Title: Naga, Alpha-N-acetylgalactosaminidase, Mus musculus (entries 1 to 200 of 401)

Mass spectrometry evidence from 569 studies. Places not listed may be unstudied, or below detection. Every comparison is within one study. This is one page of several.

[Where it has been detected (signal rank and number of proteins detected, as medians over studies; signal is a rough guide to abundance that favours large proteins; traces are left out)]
  pancreatic islets — rank 240 of 5500 (7 studies, 120 to 730)
  reprogrammed hepatocytes — rank 210 of 3800 (1 study)
  splenic red pulp macrophages — rank 300 of 6400 (1 study)
  pancreatic beta cells — rank 200 of 2700 (2 studies, 120 to 270)
  microglia — rank 300 of 6000 (9 studies, middle half 250 to 420)
  peritoneal mast cells — rank 280 of 4700 (1 study)
  liver endothelial cells — rank 340 of 4100 (1 study)
  liver sinusoidal endothelial cells — rank 470 of 6500 (1 study)
  intestinal epithelial cells — rank 510 of 7300 (1 study)
  sublingual gland — rank 410 of 3900 (1 study)
  bone marrow inflammatory monocytes — rank 560 of 6700 (1 study)
  intestine — rank 600 of 7600 (3 studies, 160 to 1500)
  lung fibroblasts — rank 610 of 7100 (1 study)
  alveolar macrophages — rank 460 of 4000 (1 study)
  spinal cord macrophages — rank 700 of 8400 (1 study)
  large intestine — rank 670 of 7300 (1 study)
  bone marrow-derived dendritic cells (Mus musculus with Murine coronavirus) — rank 410 of 2600 (1 study)
  blood basophils — rank 490 of 3700 (1 study)
  lacrimal gland — rank 320 of 1500 (1 study)
  astrocytes — rank 700 of 6800 (2 studies, 670 to 730)
  kidney (Mus musculus with Mouse kidney parvovirus) — rank 400 of 2100 (1 study)
  preosteoclasts — rank 680 of 5600 (1 study)
  cortical astrocytes — rank 760 of 6500 (1 study)
  inhibitory forebrain neurons — rank 580 of 3800 (1 study)
  cultured microglia — rank 790 of 7000 (1 study)
  MutuDC cells — rank 780 of 6400 (1 study)
  bone marrow-derived dendritic cells — rank 530 of 2900 (2 studies, 400 to 670)
  peritoneal macrophages — rank 830 of 6800 (1 study)
  Hoxb8-derived macrophages — rank 730 of 5100 (2 studies, 350 to 1100)
  stomach — rank 900 of 7700 (3 studies, 740 to 990)
  gonadal adipose tissue — rank 830 of 6400 (1 study)
  forebrain — rank 910 of 7600 (1 study)
  MIN6 cells — rank 790 of 5600 (2 studies, 660 to 920)
  spleen — rank 850 of 6300 (12 studies, middle half 590 to 1400)
  prostate — rank 620 of 3100 (2 studies, 460 to 770)
  lineage-negative bone marrow cells — rank 730 of 4000 (1 study)
  aortic arch — rank 470 of 1700 (1 study)
  mast cells — rank 940 of 6600 (1 study)
  colon epithelial cells — rank 900 of 5800 (4 studies, 680 to 1200)
  gonadal white adipocytes — rank 1100 of 7600 (1 study)
  submandibular gland — rank 760 of 3900 (1 study)
  subcutaneous white adipose tissue — rank 960 of 6100 (3 studies, 940 to 1800)
  colon epithelium (Mus musculus with Citrobacter rodentium) — rank 990 of 6300 (1 study)
  paw skin — rank 1000 of 6900 (2 studies)
  Paneth cells (Mus musculus with Salmonella enterica) — rank 840 of 4600 (1 study)
  thymus — rank 1100 of 7800 (3 studies, 1100 to 1800)
  γδT17 cells — rank 980 of 6100 (1 study)
  bone marrow monocytes — rank 820 of 4100 (1 study)
  distal colon — rank 1000 of 6000 (1 study)
  podocytes — rank 960 of 5500 (2 studies, 180 to 1700)
  AML cells — rank 970 of 5600 (1 study)
  sperm — rank 850 of 4200 (3 studies, 840 to 900)
  Paneth cells — rank 880 of 4600 (1 study)
  nucleus pulposus — rank 870 of 4300 (1 study)
  calvarial osteoblasts — rank 940 of 4800 (1 study)
  brain endothelial cells — rank 880 of 4300 (5 studies, 570 to 1400)
  macrophages — rank 1000 of 5500 (2 studies, 650 to 1400)
  trachea — rank 480 of 1300 (1 study)
  bone marrow — rank 910 of 4400 (4 studies, 560 to 1000)
  bone marrow-derived macrophages — rank 900 of 4300 (12 studies, middle half 510 to 1100)
  alveolar type 2 cells — rank 840 of 3700 (1 study)
  glomeruli — rank 1400 of 9700 (1 study)
  J774A.1 cells — rank 1100 of 5900 (1 study)
  urine — rank 340 of 580 (3 studies, 280 to 350)
  pericytes — rank 1000 of 5000 (1 study)
  visceral adipose tissue — rank 1100 of 6300 (2 studies, 1100 to 1200)
  subcutaneous adipose tissue — rank 1100 of 6200 (2 studies, 1100 to 1200)
  forebrain excitatory neurons — rank 980 of 4700 (1 study)
  primary neurons — rank 1400 of 9200 (1 study)
  kidney glomerulus — rank 1300 of 8800 (1 study)
  pancreas — rank 1300 of 7400 (2 studies, 880 to 1600)
  skin fibroblasts — rank 1100 of 5400 (1 study)
  cecal submucosal edema — rank 660 of 2100 (1 study)
  dorsal root ganglion macrophages — rank 650 of 1900 (1 study)
  epididymal white adipose tissue — rank 1000 of 4800 (5 studies, 860 to 1600)
  proximal colon — rank 1200 of 5900 (1 study)
  ovary — rank 1300 of 6900 (2 studies, 1000 to 1500)
  jejunum — rank 1100 of 5400 (3 studies, 600 to 1600)
  peritoneal exudate cells — rank 1100 of 4700 (1 study)
  saliva — rank 800 of 2700 (1 study)
  seminal vesicle — rank 360 of 560 (1 study)
  cortical GFP-negative cells — rank 970 of 3900 (2 studies, 760 to 1200)
  Y1 cells — rank 910 of 3400 (1 study)
  colon (Mus musculus with Citrobacter rodentium) — rank 1100 of 4700 (1 study)
  dorsal root ganglion — rank 1400 of 7900 (3 studies, 1300 to 1700)
  liver-recruited macrophages — rank 1100 of 4600 (1 study)
  small intestine epithelium — rank 1000 of 4200 (2 studies, 800 to 1300)
  blood myeloid cells — rank 1200 of 6000 (1 study)
  femur — rank 1000 of 3700 (2 studies, 570 to 1400)
  lung — rank 1300 of 5400 (20 studies, middle half 960 to 1900)
  monocytic MDSCs — rank 750 of 1900 (1 study)
  hepatocellular carcinoma tumor — rank 580 of 1100 (1 study)
  EpH4 cells — rank 750 of 1800 (1 study)
  thoracic aorta — rank 1600 of 7900 (1 study)
  forearm bone — rank 1500 of 6400 (1 study)
  testis — rank 1400 of 5500 (8 studies, middle half 1000 to 1800)
  calvaria — rank 1200 of 4600 (1 study)
  sciatic nerve — rank 1500 of 6400 (5 studies, 590 to 1600)
  midbrain — rank 1300 of 5100 (1 study)
  pelvis — rank 1500 of 6100 (1 study)
  kidney — rank 1400 of 5200 (23 studies, middle half 1000 to 1800)
  colon — rank 1100 of 3300 (12 studies, middle half 990 to 1200)
  primary hepatocytes — rank 1300 of 4900 (2 studies, 880 to 1800)
  bone marrow neutrophils — rank 1200 of 4000 (3 studies, 960 to 2300)
  muscle — rank 1100 of 3500 (1 study)
  forepaw — rank 1100 of 3500 (1 study)
  RAW264.7 cells — rank 1400 of 4900 (5 studies, 690 to 2900)
  neural retina — rank 1500 of 6200 (2 studies, 1400 to 1700)
  liver — rank 1400 of 4900 (82 studies, middle half 1100 to 1600)
  kidney tubules — rank 1600 of 6100 (2 studies, 1500 to 1600)
  fibroblasts — rank 1600 of 6400 (2 studies, 860 to 2300)
  lung tumor — rank 1500 of 5500 (1 study)
  C2C12 myotubes — rank 1500 of 5400 (2 studies, 1300 to 1600)
  lymph node fibroblastic reticular cells — rank 1100 of 2800 (1 study)
  Th17 cells — rank 1600 of 6000 (1 study)
  mIMCD-3 cells — rank 1500 of 5100 (2 studies, 1100 to 1900)
  leukemia stem cells — rank 1600 of 6100 (2 studies, 1600 to 1700)
  fetal liver HSPCs — rank 1300 of 3800 (1 study)
  gonadal white adipose tissue — rank 710 of 1000 (1 study)
  ileum — rank 1700 of 6100 (1 study)
  kidney cortex — rank 940 of 1700 (1 study)
  cortical cultures — rank 1500 of 4200 (1 study)
  cardiac outflow tract — rank 1800 of 6200 (1 study)
  cerebrospinal fluid — rank 1000 of 1900 (3 studies, 770 to 1300)
  intestinal organoids — rank 1600 of 4600 (3 studies, 1600 to 2000)
  colon enterocytes — rank 910 of 1500 (1 study)
  blastocyst — rank 1600 of 4300 (2 studies, 770 to 2300)
  Th2 cells — rank 2000 of 7100 (1 study)
  cecum — rank 1600 of 4200 (1 study)
  kidney medullary cells — rank 1600 of 4200 (1 study)
  skin — rank 1200 of 2600 (4 studies, 1000 to 1500)
  GT1-7 cells — rank 1500 of 3700 (1 study)
  gastric epithelial cells — rank 1600 of 4400 (1 study)
  IMG microglial cells — rank 2200 of 7700 (2 studies, 2000 to 2300)
  suprachiasmatic nucleus — rank 970 of 1500 (1 study)
  colon absorptive progenitor cells — rank 1000 of 1600 (1 study)
  adipose tissue — rank 2100 of 6500 (1 study)
  brown adipose tissue — rank 1700 of 4600 (9 studies, middle half 1500 to 2300)
  preMegE bone marrow progenitors — rank 1700 of 4200 (1 study)
  cerebellum — rank 2000 of 6300 (6 studies, 320 to 3200)
  glomerulus — rank 1800 of 5100 (4 studies, 850 to 2200)
  3T3-L1 adipocytes — rank 1400 of 3000 (1 study)
  osteoclasts — rank 1500 of 3400 (1 study)
  lung neutrophils — rank 1600 of 4000 (2 studies, 900 to 2400)
  thalamus — rank 2500 of 8800 (1 study)
  hepatocytes — rank 1900 of 5300 (4 studies, 980 to 2600)
  diaphragm — rank 2100 of 6100 (1 study)
  C2C12 cells — rank 2300 of 7200 (1 study)
  bone marrow-derived macrophages (Mus musculus with Mycobacterium avium) — rank 1200 of 2100 (1 study)
  natural killer cells — rank 1800 of 4600 (2 studies, 1800 to 1900)
  CD8+ T cells — rank 2300 of 6800 (6 studies, 1200 to 4400)
  tenocytes — rank 2200 of 6200 (1 study)
  tendon — rank 1700 of 3600 (1 study)
  cortical cultures (Mus musculus with Human alphaherpesvirus 1) — rank 1800 of 4100 (1 study)
  hypothalamus — rank 2300 of 6700 (4 studies, 2000 to 3300)
  superior mesenteric artery — rank 1400 of 2400 (1 study)
  aorta — rank 1900 of 4400 (3 studies, 1800 to 2000)
  N9 microglia — rank 2300 of 6300 (1 study)
  hippocampal neurons — rank 2500 of 7300 (2 studies, 1200 to 3900)
  hematopoietic progenitor cells — rank 2400 of 6600 (1 study)
  synovial fluid cells — rank 1600 of 3100 (1 study)
  BV-2 cells — rank 1900 of 4300 (4 studies, 1100 to 4000)
  mini-oocytes — rank 2300 of 6000 (1 study)
  right atrium — rank 2200 of 5500 (2 studies, 1600 to 2800)
  small intestine — rank 2300 of 6000 (2 studies, 1800 to 2800)
  pancreatic cancer cells — rank 2500 of 7100 (1 study)
  immortalized bone marrow-derived macrophages — rank 2100 of 4800 (4 studies, 1600 to 2300)
  cortico-hippocampal neurons — rank 1900 of 3800 (1 study)
  cortical neurons — rank 2500 of 6900 (3 studies, 2200 to 4500)
  ear dermis — rank 1300 of 2000 (1 study)
  left atrium — rank 2200 of 5300 (2 studies, 1700 to 2700)
  naive CD4+ T cells — rank 2100 of 4500 (1 study)
  rectus femoris muscle — rank 1600 of 2700 (1 study)
  bEnd.3 cells — rank 2300 of 5300 (2 studies, 2000 to 2500)
  neuroblastoma tumor — rank 2800 of 8200 (2 studies, 1700 to 4000)
  embryonic fibroblasts — rank 2300 of 5500 (20 studies, middle half 1500 to 2600)
  skeletal muscle — rank 2300 of 5600 (4 studies, 2000 to 3700)
  cortical thymic epithelial cells — rank 1700 of 2900 (1 study)
  heart — rank 2200 of 4800 (14 studies, middle half 1800 to 2500)
  olfactory bulb — rank 2200 of 4800 (2 studies, 1700 to 2700)
  MEF cells — rank 2300 of 5100 (1 study)
  primary myoblasts — rank 2500 of 6000 (1 study)
  CD4+ T cells — rank 2700 of 7100 (7 studies, 1200 to 3600)
  cortex — rank 2400 of 5400 (2 studies, 2000 to 2800)
  retina — rank 2200 of 4800 (7 studies, 1400 to 3100)
  spinal cord stem cell cultures — rank 2300 of 4900 (1 study)
  circle of Willis — rank 2100 of 4000 (1 study)
  pancreatic ductal adenocarcinoma xenograft (Homo sapiens with Mus musculus) — rank 1700 of 2800 (1 study)
  cardiomyocytes — rank 2500 of 5800 (2 studies, 2300 to 2700)
  blood progenitor cells — rank 3000 of 8300 (1 study)
  left ventricle — rank 2300 of 4800 (3 studies, 2000 to 2600)
  dentate gyrus granule cell layer — rank 2000 of 3700 (1 study)
  heart left ventricle — rank 2400 of 5000 (3 studies, 1500 to 2900)
  neural stem cells — rank 2100 of 4000 (3 studies, 660 to 4700)
  mesangial cells — rank 2000 of 3500 (1 study)
  LM3 cells — rank 2600 of 5800 (1 study)
  cerebral cortex — rank 2900 of 6800 (7 studies, 1700 to 3400)
  reticulocytes — rank 1800 of 2700 (1 study)
  right ventricle — rank 2500 of 4900 (3 studies, 2100 to 3500)
  B16 cells — rank 2700 of 5600 (1 study)